Proteasome subunit beta (OsI_09094) in Oryza sativa [A2XA20]

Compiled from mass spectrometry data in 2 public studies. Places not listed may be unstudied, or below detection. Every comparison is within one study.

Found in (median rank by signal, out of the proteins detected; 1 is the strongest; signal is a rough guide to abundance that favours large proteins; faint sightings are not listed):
- leaf	#5300 of 10000 (1 study)

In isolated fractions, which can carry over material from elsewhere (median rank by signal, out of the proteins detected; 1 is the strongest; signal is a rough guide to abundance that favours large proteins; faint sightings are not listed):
- leaf, plasma membrane	#420 of 2000 (1 study)
- leaf sheath, plasma membrane	#430 of 1900 (1 study)
- etiolated seedling, plasma membrane	#410 of 1500 (1 study)